N-Acetylspermine

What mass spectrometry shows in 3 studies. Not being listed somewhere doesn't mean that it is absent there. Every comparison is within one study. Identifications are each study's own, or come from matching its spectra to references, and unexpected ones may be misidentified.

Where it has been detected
MIA PaCa-2 cells (Homo sapiens)	1 study
A-498 cells (Homo sapiens)	1 study
UMRC-2 cells (Homo sapiens)	1 study
UMRC-6 cells (Homo sapiens)	1 study

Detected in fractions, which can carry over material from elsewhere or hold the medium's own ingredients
cardiac fibroblasts, culture medium (Homo sapiens)	1 study